== SRI, Sorcin in Canis lupus [E2RI17] ==

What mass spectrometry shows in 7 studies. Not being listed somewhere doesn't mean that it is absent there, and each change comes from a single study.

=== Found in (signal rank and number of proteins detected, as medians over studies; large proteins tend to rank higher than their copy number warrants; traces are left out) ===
mammary tumor  no. 290 of 2000 (1 study)
endothelial colony-forming cells  no. 680 of 7200 (1 study)
MDCK cells (Canis lupus familiaris with Influenza A virus)  no. 540 of 1300 (1 study)
SI-6 cells (Canis lupus familiaris with Influenza A virus)  no. 620 of 1300 (1 study)

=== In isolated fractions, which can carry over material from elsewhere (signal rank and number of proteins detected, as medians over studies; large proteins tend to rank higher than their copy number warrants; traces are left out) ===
dog uterine stromal cells, extracellular vesicles  no. 160 of 2200 (1 study)
cerebrospinal fluid, extracellular vesicles  no. 340 of 1300 (1 study)
cecum, mucus  no. 540 of 2700 (1 study)
proximal colon, mucus  no. 670 of 3200 (1 study)
distal colon, mucus  no. 730 of 3600 (1 study)
ileum, mucus  no. 780 of 3100 (1 study)

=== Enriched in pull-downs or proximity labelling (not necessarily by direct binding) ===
Pals1-APEX2-EGFP with H2O2 (0 min) vs no-peroxide control, in streptavidin pull-downs of APEX2 proximity-labelled proteins from MDCK-II cells: 9.3× (n=3)
Pals1-APEX2-EGFP (0 min) vs NES-APEX2 control, in streptavidin pull-downs of APEX2 proximity-labelled proteins from MDCK-II cells: 2.8× (n=4)

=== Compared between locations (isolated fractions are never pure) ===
SEC fraction 3 vs SEC fraction 5, in pooled cerebrospinal fluid from dogs: 35× higher (n=3)